## Proteins co-purifying with YFP-tagged wild-type 1M3U versus YFP alone in budding yeast

Yeast cells stably expressing a dihedral homo-oligomeric protein (PDB structure 1M3U) fused to YFP, or YFP alone, were lysed, and the tag was captured on affinity beads. Bound proteins were identified by shotgun mass spectrometry, so the comparison highlights yeast proteins recruited by the 1M3U part of the fusion.

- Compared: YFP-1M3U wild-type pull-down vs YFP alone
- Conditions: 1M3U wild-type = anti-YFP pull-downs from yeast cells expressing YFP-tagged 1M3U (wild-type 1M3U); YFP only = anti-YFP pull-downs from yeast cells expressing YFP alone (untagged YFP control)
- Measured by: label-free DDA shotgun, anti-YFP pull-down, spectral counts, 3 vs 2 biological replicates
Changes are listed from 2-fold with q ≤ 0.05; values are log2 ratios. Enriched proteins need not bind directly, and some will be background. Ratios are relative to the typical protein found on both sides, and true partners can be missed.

Of 2006 proteins tested, 1 was enriched.

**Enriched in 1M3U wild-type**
SSA1 (Heat shock protein SSA1): +2.3, 3/3 agree.

SSA1 stands out as enriched with the fusion; it is a cytosolic Hsp70 chaperone that commonly engages newly made or foreign proteins.